Os01g0898500, Patatin, Oryza sativa

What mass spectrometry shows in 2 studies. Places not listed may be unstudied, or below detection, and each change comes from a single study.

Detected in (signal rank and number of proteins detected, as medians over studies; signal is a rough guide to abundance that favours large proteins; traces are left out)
* seed  no. 1600 of 6000 (1 study)

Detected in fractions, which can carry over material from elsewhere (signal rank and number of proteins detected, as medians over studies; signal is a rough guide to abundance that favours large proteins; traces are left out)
* mature grain, starch granules  no. 140 of 1200 (1 study)

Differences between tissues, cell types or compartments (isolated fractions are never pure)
* seed vs leaf [Oryza sativa]: 12x higher (n=3)